# F13A1 (Coagulation factor XIII A chain) in Equus caballus

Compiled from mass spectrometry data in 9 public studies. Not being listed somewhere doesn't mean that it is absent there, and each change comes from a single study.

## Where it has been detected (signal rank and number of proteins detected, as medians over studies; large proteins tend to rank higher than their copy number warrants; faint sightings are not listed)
• articular cartilage	#47 of 3000 (1 study)
• synovial fluid	#36 of 670 (1 study)
• common digital extensor tendon	#220 of 3800 (1 study)
• deep digital flexor tendon	#320 of 3900 (1 study)
• superficial digital flexor tendon	#410 of 4600 (1 study)
• dental pulp	#300 of 880 (1 study)
• right ventricle	#1400 of 4600 (1 study)
• right atrium	#1400 of 3900 (2 studies, 1300 to 1500)
• left atrium	#1600 of 3100 (3 studies, 1500 to 1700)
• left ventricle	#1900 of 3600 (2 studies, 1700 to 2100)

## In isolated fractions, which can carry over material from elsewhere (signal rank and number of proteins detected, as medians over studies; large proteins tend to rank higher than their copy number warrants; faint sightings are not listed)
• blood plasma, depleted of abundant proteins	#55 of 930 (1 study)
• synovial fluid, depleted of abundant proteins	#58 of 280 (1 study)

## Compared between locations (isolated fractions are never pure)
• superficial digital flexor tendon vs common digital extensor tendon [Equus caballus]: 1.9-fold lower (n=19)